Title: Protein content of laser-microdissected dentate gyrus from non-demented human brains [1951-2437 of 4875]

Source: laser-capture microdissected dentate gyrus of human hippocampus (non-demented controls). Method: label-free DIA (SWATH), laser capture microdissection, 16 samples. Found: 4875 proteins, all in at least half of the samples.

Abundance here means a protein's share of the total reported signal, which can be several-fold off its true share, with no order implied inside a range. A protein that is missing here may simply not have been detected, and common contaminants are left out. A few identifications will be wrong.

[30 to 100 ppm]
gene	protein
AAAS	Aladin
ABCF1	ATP-binding cassette sub-family F member 1
ABCF3	ATP-binding cassette sub-family F member 3
ABHD6	Monoacylglycerol lipase ABHD6
ABLIM1	Actin-binding LIM protein 1
ABLIM2	Actin-binding LIM protein 2
ACBD3	Golgi resident protein GCP60
ACOX1	Peroxisomal acyl-coenzyme A oxidase 1
ACSL1	Long-chain-fatty-acid--CoA ligase 1
ACTR10	Actin-related protein 10
ADAP1	Arf-GAP with dual PH domain-containing protein 1
ADGRL1	Adhesion G protein-coupled receptor L1
ADPRS	ADP-ribosylhydrolase ARH3
ADSS2	Adenylosuccinate synthetase isozyme 2
AGAP2	Arf-GAP with GTPase, ANK repeat and PH domain-containing protein 2
AGFG1	Arf-GAP domain and FG repeat-containing protein 1
AGPAT5	1-acyl-sn-glycerol-3-phosphate acyltransferase epsilon
AGRN	Agrin
AGT	Angiotensinogen
AKAP8L	A-kinase anchor protein 8-like
AKR1C3	Aldo-keto reductase family 1 member C3
ALDH1B1	Aldehyde dehydrogenase X, mitochondrial
ALDH1L2	Mitochondrial 10-formyltetrahydrofolate dehydrogenase
ALYREF	THO complex subunit 4
AMIGO1	Amphoterin-induced protein 1
ANK1	Ankyrin-1
ANKMY2	Ankyrin repeat and MYND domain-containing protein 2
ANXA1	Annexin A1
ANXA2	Annexin A2
ANXA4	Annexin A4
AP1S1	AP-1 complex subunit sigma-1A
AP3M2	AP-3 complex subunit mu-2
AP3S1	AP-3 complex subunit sigma-1
AP3S2	AP-3 complex subunit sigma-2
ARB2A	Cotranscriptional regulator ARB2A
ARF6	ADP-ribosylation factor 6
ARFGAP2	ADP-ribosylation factor GTPase-activating protein 2
ARFIP2	Arfaptin-2
ARHGAP35	Rho GTPase-activating protein 35
ARHGAP44	Rho GTPase-activating protein 44
ARHGAP5	Rho GTPase-activating protein 5
ARHGEF7	Rho guanine nucleotide exchange factor 7
ARID1B	AT-rich interactive domain-containing protein 1B
ARMC8	Armadillo repeat-containing protein 8
ARRB2	Beta-arrestin-2
ATG3	Ubiquitin-like-conjugating enzyme ATG3
ATP13A1	Endoplasmic reticulum transmembrane helix translocase
ATP4A	Potassium-transporting ATPase alpha chain 1
ATP6AP2	Renin receptor
ATP9A	Probable phospholipid-transporting ATPase IIA
ATPAF1	ATP synthase mitochondrial F1 complex assembly factor 1
AVL9	Late secretory pathway protein AVL9 homolog
B3GAT3	Galactosylgalactosylxylosylprotein 3-beta-glucuronosyltransferase 3
BAG3	BAG family molecular chaperone regulator 3
BCAT1	Branched-chain-amino-acid aminotransferase, cytosolic
BCKDHB	2-oxoisovalerate dehydrogenase subunit beta, mitochondrial
BCL11B	B-cell lymphoma/leukemia 11B
BCS1L	Mitochondrial chaperone BCS1
BPNT2	Golgi-resident adenosine 3',5'-bisphosphate 3'-phosphatase
BSN	Protein bassoon
BZW1	eIF5-mimic protein 2
C11orf54	Ester hydrolase C11orf54
C1QC	Complement C1q subcomponent subunit C
C4A/C4B	Complement C4-A
CAPG	Macrophage-capping protein
CARM1	Histone-arginine methyltransferase CARM1
CASK	Peripheral plasma membrane protein CASK
CASKIN1	Caskin-1
CBR3	Carbonyl reductase [NADPH] 3
CCDC22	Coiled-coil domain-containing protein 22
CD200	OX-2 membrane glycoprotein
CDC42BPB	Serine/threonine-protein kinase MRCK beta
CDK5RAP3	CDK5 regulatory subunit-associated protein 3
CELF3	CUGBP Elav-like family member 3
CERS1	Ceramide synthase 1
CFAP20	Cilia- and flagella-associated protein 20
CHAMP1	Chromosome alignment-maintaining phosphoprotein 1
CHID1	Chitinase domain-containing protein 1
CHORDC1	Cysteine and histidine-rich domain-containing protein 1
CISD2	CDGSH iron-sulfur domain-containing protein 2
CIT	Citron Rho-interacting kinase
CLASP2	CLIP-associating protein 2
CLCN6	H(+)/Cl(-) exchange transporter 6
CLIC1	Chloride intracellular channel protein 1
CNTFR	Ciliary neurotrophic factor receptor subunit alpha
COMT	Catechol O-methyltransferase
COQ6	Ubiquinone biosynthesis monooxygenase COQ6, mitochondrial
COQ8A	Atypical kinase COQ8A, mitochondrial
CORO1B	Coronin-1B
CORO7	Coronin-7
COX6B1	Cytochrome c oxidase subunit 6B1
COX7A2L	Cytochrome c oxidase subunit 7A2-like, mitochondrial
CPNE1	Copine-1
CPT1A	Carnitine O-palmitoyltransferase 1, liver isoform
CRIP2	Cysteine-rich protein 2
CSNK1A1	Casein kinase I isoform alpha
CSNK2A2	Casein kinase II subunit alpha'
CSTF2	Cleavage stimulation factor subunit 2
CSTF3	Cleavage stimulation factor subunit 3
CTNNA1	Catenin alpha-1
CTSH	Pro-cathepsin H
D2HGDH	D-2-hydroxyglutarate dehydrogenase, mitochondrial
DAG1	Dystroglycan 1
DARS2	Aspartate--tRNA ligase, mitochondrial
DAZAP1	DAZ-associated protein 1
DCAKD	Dephospho-CoA kinase domain-containing protein
DCTN6	Dynactin subunit 6
DDRGK1	DDRGK domain-containing protein 1
DENR	Density-regulated protein
DERA	Deoxyribose-phosphate aldolase
DGKE	Diacylglycerol kinase epsilon
DGKZ	Diacylglycerol kinase zeta
DHRS7	Dehydrogenase/reductase SDR family member 7
DHX16	Pre-mRNA-splicing factor ATP-dependent RNA helicase DHX16
DIAPH2	Protein diaphanous homolog 2
DLG1	Disks large homolog 1
DNAJA4	DnaJ homolog subfamily A member 4
DNAJB2	DnaJ homolog subfamily B member 2
DOCK10	Dedicator of cytokinesis protein 10
DTNA	Dystrobrevin alpha
DYNC1LI1	Cytoplasmic dynein 1 light intermediate chain 1
DYNLT3	Dynein light chain Tctex-type 3
EARS2	Nondiscriminating glutamyl-tRNA synthetase EARS2, mitochondrial
ECI1	Enoyl-CoA delta isomerase 1, mitochondrial
EEA1	Early endosome antigen 1
EGFR	Epidermal growth factor receptor
EIF2B3	Translation initiation factor eIF2B subunit gamma
EIF3J	Eukaryotic translation initiation factor 3 subunit J
ELAPOR1	Endosome/lysosome-associated apoptosis and autophagy regulator 1
EMC7	Endoplasmic reticulum membrane protein complex subunit 7
EMC8	ER membrane protein complex subunit 8
EMD	Emerin
ENPP4	Bis(5'-adenosyl)-triphosphatase ENPP4
ENTPD2	Ectonucleoside triphosphate diphosphohydrolase 2
EPN2	Epsin-2
ETHE1	Persulfide dioxygenase ETHE1, mitochondrial
EXOC2	Exocyst complex component 2
EXOC3	Exocyst complex component 3
EXOC5	Exocyst complex component 5
FAHD1	Oxaloacetate tautomerase FAHD1, mitochondrial
FAHD2A	Oxaloacetate tautomerase FAHD2A, mitochondrial
FAM162A	Protein FAM162A
FBXL18	F-box/LRR-repeat protein 18
FDXR	NADPH:adrenodoxin oxidoreductase, mitochondrial
FEN1	Flap endonuclease 1
FERMT2	Fermitin family homolog 2
FGF1	Fibroblast growth factor 1
FLNA	Filamin-A
FMNL3/FMNL2	Formin-like protein 3
FN3KRP	Ketosamine-3-kinase
FRRS1L	DOMON domain-containing protein FRRS1L
FTH1	Ferritin heavy chain
FYTTD1	UAP56-interacting factor
GABBR1	Gamma-aminobutyric acid type B receptor subunit 1
GABRA3	Gamma-aminobutyric acid receptor subunit alpha-3
GABRB3	Gamma-aminobutyric acid receptor subunit beta-3
GABRG2	Gamma-aminobutyric acid receptor subunit gamma-2
GALNT17	Polypeptide N-acetylgalactosaminyltransferase 17
GATD1	Glutamine amidotransferase-like class 1 domain-containing protein 1
GBE1	1,4-alpha-glucan-branching enzyme
GCN1	Stalled ribosome sensor GCN1
GDE1	Glycerophosphodiester phosphodiesterase 1
GDPD1	Lysophospholipase D GDPD1
GFM1	Elongation factor G, mitochondrial
GLB1	Beta-galactosidase
GMPPA	Mannose-1-phosphate guanylyltransferase regulatory subunit alpha
GNAL	Guanine nucleotide-binding protein G(olf) subunit alpha
GNPDA2	Glucosamine-6-phosphate deaminase 2
GPAA1	GPI-anchor transamidase component GPAA1
GPR37L1	G-protein coupled receptor 37-like 1
GPRIN1	G protein-regulated inducer of neurite outgrowth 1
GRIA3	Glutamate receptor 3
GRIPAP1	GRIP1-associated protein 1
GRPEL1	GrpE protein homolog 1, mitochondrial
GTF2F2	General transcription factor IIF subunit 2
GTF3C4	General transcription factor 3C polypeptide 4
HABP4	Intracellular hyaluronan-binding protein 4
HARS2	Histidine--tRNA ligase, mitochondrial
HDGF	Hepatoma-derived growth factor
HEBP2	Heme-binding protein 2
HEXA	Beta-hexosaminidase subunit alpha
HGS	Hepatocyte growth factor-regulated tyrosine kinase substrate
HNRNPF	Heterogeneous nuclear ribonucleoprotein F
HSD17B8	(3R)-3-hydroxyacyl-CoA dehydrogenase
HTT	Huntingtin
IDI1	Isopentenyl-diphosphate Delta-isomerase 1
IFT122	Intraflagellar transport protein 122 homolog
IGF2R	Cation-independent mannose-6-phosphate receptor
IGSF1	Immunoglobulin superfamily member 1
IKBKE	Inhibitor of nuclear factor kappa-B kinase subunit epsilon
ILKAP	Integrin-linked kinase-associated serine/threonine phosphatase 2C
IP6K1	Inositol hexakisphosphate kinase 1
IQSEC2	IQ motif and SEC7 domain-containing protein 2
IRF2BPL	Probable E3 ubiquitin-protein ligase IRF2BPL
IRGQ	Immunity-related GTPase family Q protein
ITFG1	T-cell immunomodulatory protein
ITGA7	Integrin alpha-7
ITGAV	Integrin alpha-V
ITPK1	Inositol-tetrakisphosphate 1-kinase
KCNA2/KCNA3/KCNA1	Potassium voltage-gated channel subfamily A member 2
KCTD16	BTB/POZ domain-containing protein KCTD16
KDSR	3-ketodihydrosphingosine reductase
KIF3A	Kinesin-like protein KIF3A
KIF5B	Kinesin-1 heavy chain
KPNA4	Importin subunit alpha-3
KPNA6	Importin subunit alpha-7
KSR1	Kinase suppressor of Ras 1
LAMB2	Laminin subunit beta-2
LCMT1	Leucine carboxyl methyltransferase 1
LGALS3	Galectin-3
LGI1	Leucine-rich glioma-inactivated protein 1
LIPA	Lysosomal acid lipase/cholesteryl ester hydrolase
LONRF2	LON peptidase N-terminal domain and RING finger protein 2
LSM12	Protein LSM12
LYPLA1	Acyl-protein thioesterase 1
LYPLAL1	Lysophospholipase-like protein 1
MAG	Myelin-associated glycoprotein
MAPK8/MAPK9/MAPK10	Mitogen-activated protein kinase 8
MAPK8IP3	C-Jun-amino-terminal kinase-interacting protein 3
MAPRE1	Microtubule-associated protein RP/EB family member 1
MARK2	Serine/threonine-protein kinase MARK2
MCCC1	Methylcrotonoyl-CoA carboxylase subunit alpha, mitochondrial
MCCC2	Methylcrotonoyl-CoA carboxylase beta chain, mitochondrial
MECR	Enoyl-[acyl-carrier-protein] reductase, mitochondrial
MEF2D	Myocyte-specific enhancer factor 2D
MGLL	Monoglyceride lipase
MMS19	MMS19 nucleotide excision repair protein homolog
MPP2	MAGUK p55 subfamily member 2
MPST	3-mercaptopyruvate sulfurtransferase
MRAS	Ras-related protein M-Ras
MRPS23	Small ribosomal subunit protein mS23
MT-CO1	Cytochrome c oxidase subunit 1
MTMR9	Myotubularin-related protein 9
MVD	Diphosphomevalonate decarboxylase
MYBBP1A	Myb-binding protein 1A
MYH14	Myosin-14
NAA50	N-alpha-acetyltransferase 50
NACC1	Nucleus accumbens-associated protein 1
NDUFA2	NADH dehydrogenase [ubiquinone] 1 alpha subcomplex subunit 2
NDUFB7	NADH dehydrogenase [ubiquinone] 1 beta subcomplex subunit 7
NDUFB9	NADH dehydrogenase [ubiquinone] 1 beta subcomplex subunit 9
NDUFS5	NADH dehydrogenase [ubiquinone] iron-sulfur protein 5
NECAB1	N-terminal EF-hand calcium-binding protein 1
NECAB2	N-terminal EF-hand calcium-binding protein 2
NENF	Neudesin
NHP2	H/ACA ribonucleoprotein complex subunit 2
NIPSNAP3B	Protein NipSnap homolog 3B
NIT2	Omega-amidase NIT2
NPTX2	Neuronal pentraxin-2
NRAS/HRAS	GTPase NRas
NRBP1	Nuclear receptor-binding protein
NSDHL	Sterol-4-alpha-carboxylate 3-dehydrogenase, decarboxylating
NUDT4	Diphosphoinositol polyphosphate phosphohydrolase 2
NUP210	Nuclear pore membrane glycoprotein 210
NUP214	Nuclear pore complex protein Nup214
NUP50	Nuclear pore complex protein Nup50
NUP85	Nuclear pore complex protein Nup85
NUP88	Nuclear pore complex protein Nup88
NXF1	Nuclear RNA export factor 1
OCRL	Inositol polyphosphate 5-phosphatase OCRL
OGDHL	2-oxoglutarate dehydrogenase-like, mitochondrial
OLFM1	Noelin
OPTN	Optineurin
ORM1	Alpha-1-acid glycoprotein 1
OSTC	Oligosaccharyltransferase complex subunit OSTC
OXR1	Oxidation resistance protein 1
PAIP1	Polyadenylate-binding protein-interacting protein 1
PAM	Peptidyl-glycine alpha-amidating monooxygenase
PANK4	4'-phosphopantetheine phosphatase
PBDC1	Protein PBDC1
PDAP1	28 kDa heat- and acid-stable phosphoprotein
PDCD10	Programmed cell death protein 10
PDE12	2',5'-phosphodiesterase 12
PDE2A	cGMP-dependent 3',5'-cyclic phosphodiesterase
PDP1	[Pyruvate dehydrogenase [acetyl-transferring]]-phosphatase 1, mitochondrial
PDPK1	3-phosphoinositide-dependent protein kinase 1
PDS5B	Sister chromatid cohesion protein PDS5 homolog B
PELP1	Proline-, glutamic acid- and leucine-rich protein 1
PFAS	Phosphoribosylformylglycinamidine synthase
PFKFB2	6-phosphofructo-2-kinase/fructose-2,6-bisphosphatase 2
PGAM2	Phosphoglycerate mutase 2
PGM2	Phosphopentomutase
PGM3	Phosphoacetylglucosamine mutase
PHF14	PHD finger protein 14
PHF24	PHD finger protein 24
PHF6	PHD finger protein 6
PHKB	Phosphorylase b kinase regulatory subunit beta
PHPT1	14 kDa phosphohistidine phosphatase
PHYHD1	Phytanoyl-CoA dioxygenase domain-containing protein 1
PI4K2A	Phosphatidylinositol 4-kinase type 2-alpha
PI4KA	Phosphatidylinositol 4-kinase alpha
PICK1	PRKCA-binding protein
PIGT	GPI-anchor transamidase component PIGT
PIKFYVE	1-phosphatidylinositol 3-phosphate 5-kinase
PIP4K2C	Phosphatidylinositol 5-phosphate 4-kinase type-2 gamma
PIP4P1	Type 1 phosphatidylinositol 4,5-bisphosphate 4-phosphatase
PLBD2	Putative phospholipase B-like 2
PLCXD3	PI-PLC X domain-containing protein 3
PLXNA4	Plexin-A4
PLXNB1	Plexin-B1
PMPCA	Mitochondrial-processing peptidase subunit alpha
PMPCB	Mitochondrial-processing peptidase subunit beta
PNCK	Calcium/calmodulin-dependent protein kinase type 1B
PNMA1	Paraneoplastic antigen Ma1
PNN	Pinin
POGZ	Pogo transposable element with ZNF domain
POLDIP2	Polymerase delta-interacting protein 2
POLR2B	DNA-directed RNA polymerase II subunit RPB2
POLR2E	DNA-directed RNA polymerases I, II, and III subunit RPABC1
PORCN	Protein-serine O-palmitoleoyltransferase porcupine
PPAT	Amidophosphoribosyltransferase
PPIH	Peptidyl-prolyl cis-trans isomerase H
PPM1F	Protein phosphatase 1F
PPM1H	Protein phosphatase 1H
PPP1R12A	Protein phosphatase 1 regulatory subunit 12A
PPP3CC	Serine/threonine-protein phosphatase 2B catalytic subunit gamma isoform
PPP4R3A	Serine/threonine-protein phosphatase 4 regulatory subunit 3A
PPP4R4	Serine/threonine-protein phosphatase 4 regulatory subunit 4
PPP6R2	Serine/threonine-protein phosphatase 6 regulatory subunit 2
PRCP	Lysosomal Pro-X carboxypeptidase
PRKAR2A	cAMP-dependent protein kinase type II-alpha regulatory subunit
PRODH	Proline dehydrogenase 1, mitochondrial
PROX1	Prospero homeobox protein 1
PRPSAP1	Phosphoribosyl pyrophosphate synthase-associated protein 1
PSD2	PH and SEC7 domain-containing protein 2
PSME1	Proteasome activator complex subunit 1
PSPH	Phosphoserine phosphatase
PTPN5	Tyrosine-protein phosphatase non-receptor type 5
QRICH1	Transcriptional regulator QRICH1
RAB27B	Ras-related protein Rab-27B
RAB28	Ras-related protein Rab-28
RAB39B	Ras-related protein Rab-39B
RAB3GAP2	Rab3 GTPase-activating protein non-catalytic subunit
RAB4A	Ras-related protein Rab-4A
RABGAP1	Rab GTPase-activating protein 1
RABL3	Rab-like protein 3
RALY	RNA-binding protein Raly
RANBP3	Ran-binding protein 3
RANBP6	Ran-binding protein 6
RAP1GAP	Rap1 GTPase-activating protein 1
RASA1	Ras GTPase-activating protein 1
RASGRF2	Ras-specific guanine nucleotide-releasing factor 2
RBM10	RNA-binding protein 10
RBM5	RNA-binding protein 5
RCC1	Regulator of chromosome condensation
RCN2	Reticulocalbin-2
RELCH	RAB11-binding protein RELCH
RGN	Regucalcin
RGPD8/RANBP2	RANBP2-like and GRIP domain-containing protein 8
RGS14	Regulator of G-protein signaling 14
RGS6/RGS7	Regulator of G-protein signaling 6
RGS7	Regulator of G-protein signaling 7
RIC8A	Chaperone Ric-8A
RNF20	E3 ubiquitin-protein ligase BRE1A
RNPS1	RNA-binding protein with serine-rich domain 1
ROCK2	Rho-associated protein kinase 2
RPH3A	Rabphilin-3A
RPTOR	Regulatory-associated protein of mTOR
RRP9	U3 small nucleolar RNA-interacting protein 2
RTF1	RNA polymerase-associated protein RTF1 homolog
RTP5	Receptor-transporting protein 5
S1PR1	Sphingosine 1-phosphate receptor 1
SCAI	Protein SCAI
SCN1A/SCN2A/SCN8A	Sodium channel protein type 1 subunit alpha
SCN2A	Sodium channel protein type 2 subunit alpha
SCN2B	Sodium channel regulatory subunit beta-2
SCO1	Protein SCO1 homolog, mitochondrial
SDR39U1	Epimerase family protein SDR39U1
SDSL	Serine dehydratase-like
SEC11C	Signal peptidase complex catalytic subunit SEC11C
SEC13	Protein SEC13 homolog
SEC23IP	SEC23-interacting protein
SEC24B	Protein transport protein Sec24B
SEC63	Translocation protein SEC63 homolog
SEH1L	Nucleoporin SEH1
SEMA5A	Semaphorin-5A
SERPINB1	Leukocyte elastase inhibitor
SETD3	Actin-histidine N-methyltransferase
SEZ6L	Seizure 6-like protein
SF3B4	Splicing factor 3B subunit 4
SFXN5	Sideroflexin-5
SH3GL1	Endophilin-A2
SHOC2	Leucine-rich repeat protein SHOC-2
SIRT3	NAD-dependent protein deacetylase sirtuin-3, mitochondrial
SLC25A13	Electrogenic aspartate/glutamate antiporter SLC25A13, mitochondrial
SLC25A46	Mitochondrial outer membrane protein SLC25A46
SLC27A2	Long-chain fatty acid transport protein 2
SLC27A4	Long-chain fatty acid transport protein 4
SLC30A9	Proton-coupled zinc antiporter SLC30A9, mitochondrial
SLC4A1AP	Kanadaptin
SLC7A14	Solute carrier family 7 member 14
SLC9A6	Sodium/hydrogen exchanger 6
SLIT1	Slit homolog 1 protein
SLIT2	Slit homolog 2 protein
SLTM	SAFB-like transcription modulator
SMAD4	Mothers against decapentaplegic homolog 4
SMARCD1	SWI/SNF-related matrix-associated actin-dependent regulator of chromatin subfamily D member 1
SMARCE1	SWI/SNF-related matrix-associated actin-dependent regulator of chromatin subfamily E member 1
SMC3	Structural maintenance of chromosomes protein 3
SMPD1	Sphingomyelin phosphodiesterase
SNRPA	U1 small nuclear ribonucleoprotein A
SNRPGP15/SNRPG	Putative small nuclear ribonucleoprotein G-like protein 15
SNW1	SNW domain-containing protein 1
SNX5	Sorting nexin-5
SORD	Sorbitol dehydrogenase
SPCS3	Signal peptidase complex subunit 3
SPTBN4	Spectrin beta chain, non-erythrocytic 4
SRCIN1	SRC kinase signaling inhibitor 1
SRP54	Signal recognition particle subunit SRP54
SRP9	Signal recognition particle 9 kDa protein
SRR	Serine racemase
SRRT	Serrate RNA effector molecule homolog
SSBP4	Single-stranded DNA-binding protein 4
STARD3NL	STARD3 N-terminal-like protein
STK39	STE20/SPS1-related proline-alanine-rich protein kinase
STRIP1	Striatin-interacting protein 1
STX1A	Syntaxin-1A
STX4	Syntaxin-4
STX6	Syntaxin-6
STXBP3	Syntaxin-binding protein 3
STXBP5	Syntaxin-binding protein 5
SULT4A1	Sulfotransferase 4A1
SUN1	SUN domain-containing protein 1
SUPT6H	Transcription elongation factor SPT6
SV2B	Synaptic vesicle glycoprotein 2B
TACO1	Translational activator of cytochrome c oxidase 1
TAGLN2	Transgelin-2
TBC1D24	TBC1 domain family member 24
TBC1D9B	TBC1 domain family member 9B
TBCC	Tubulin-specific chaperone C
TBL1XR1	F-box-like/WD repeat-containing protein TBL1XR1
TBPL1	TATA box-binding protein-like 1
TCAF1	TRPM8 channel-associated factor 1
TFAM	Transcription factor A, mitochondrial
THOC2	THO complex subunit 2
THUMPD1	THUMP domain-containing protein 1
THYN1	Thymocyte nuclear protein 1
TIMM50	Mitochondrial import inner membrane translocase subunit TIM50
TJP1	Tight junction protein 1
TJP2	Tight junction protein 2
TK2	Thymidine kinase 2, mitochondrial
TLE1	Transducin-like enhancer protein 1
TLK2	Serine/threonine-protein kinase tousled-like 2
TLN1	Talin-1
TMEM167A	Protein kish-A
TMEM177	Transmembrane protein 177
TMEM30A	Cell cycle control protein 50A
TMEM70	Transmembrane protein 70, mitochondrial
TMLHE	Trimethyllysine dioxygenase, mitochondrial
TMX1	Thioredoxin-related transmembrane protein 1
TOMM40L	Mitochondrial import receptor subunit TOM40B
TP53RK	EKC/KEOPS complex subunit TP53RK
TRAPPC5	Trafficking protein particle complex subunit 5
TRIM25	E3 ubiquitin/ISG15 ligase TRIM25
TSG101	Tumor susceptibility gene 101 protein
TUBG1	Tubulin gamma-1 chain
TXNDC5	Thioredoxin domain-containing protein 5
U2SURP	U2 snRNP-associated SURP motif-containing protein
UBA5	Ubiquitin-like modifier-activating enzyme 5
UBE2L3	Ubiquitin-conjugating enzyme E2 L3
UBE2Z	Ubiquitin-conjugating enzyme E2 Z
UBE3A	Ubiquitin-protein ligase E3A
UBLCP1	Ubiquitin-like domain-containing CTD phosphatase 1
UBQLN4/UBQLN1	Ubiquilin-4
UCHL3	Ubiquitin carboxyl-terminal hydrolase isozyme L3
UQCRB	Cytochrome b-c1 complex subunit 7
USP9X	Ubiquitin carboxyl-terminal hydrolase 9X
VAC14	Protein VAC14 homolog
VKORC1L1	Vitamin K epoxide reductase complex subunit 1-like protein 1
VPS11	Vacuolar protein sorting-associated protein 11 homolog
VPS16	Vacuolar protein sorting-associated protein 16 homolog
VPS33A	Vacuolar protein sorting-associated protein 33A
VPS50	Syndetin
VPS52	Vacuolar protein sorting-associated protein 52 homolog
WASF3	Actin-binding protein WASF3
WBP11	WW domain-binding protein 11
WDR18	WD repeat-containing protein 18
WDR26	WD repeat-containing protein 26
WDR44	WD repeat-containing protein 44
WNK2	Serine/threonine-protein kinase WNK2
XRN2	5'-3' exoribonuclease 2
YARS2	Tyrosine--tRNA ligase, mitochondrial
YIF1B	Protein YIF1B
ZC3H11A	Zinc finger CCCH domain-containing protein 11A
ZMAT4	Zinc finger matrin-type protein 4
ZNF483	Zinc finger protein 483
ZSCAN18	Zinc finger and SCAN domain-containing protein 18